Triticum aestivum A0A3B6TC30 (Uncharacterized protein)

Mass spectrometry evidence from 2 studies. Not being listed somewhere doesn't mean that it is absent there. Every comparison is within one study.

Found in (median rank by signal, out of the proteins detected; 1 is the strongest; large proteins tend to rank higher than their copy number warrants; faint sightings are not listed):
leaf | no. 1300 of 4100 (1 study)
root | no. 2600 of 6100 (1 study)

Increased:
drought (20% PEG-6000, 8 days) vs control [leaves of hydroponically grown wheat seedlings (cultivar Leningradskaya 6)]: 1.8-fold (n=3)